## LOC100775232 (Rab-GAP TBC domain-containing protein) in Glycine max [K7LM54]

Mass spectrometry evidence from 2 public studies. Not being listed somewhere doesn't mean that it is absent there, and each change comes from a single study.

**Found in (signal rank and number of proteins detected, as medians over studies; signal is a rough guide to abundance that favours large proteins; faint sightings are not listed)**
  root  #2700 of 5500 (1 study)
  leaf  #3700 of 7200 (1 study)

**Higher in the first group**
  flooding (2 days) vs non-flooded, in wild type — roots including hypocotyl of 4-day-old soybean seedlings, cultivar Enrei — 2.2× (n=3)
  flooding (2 days) vs non-flooded, in mutant line — roots including hypocotyl of 4-day-old soybean seedlings, flooding-tolerant mutant line — 1.8× (n=3)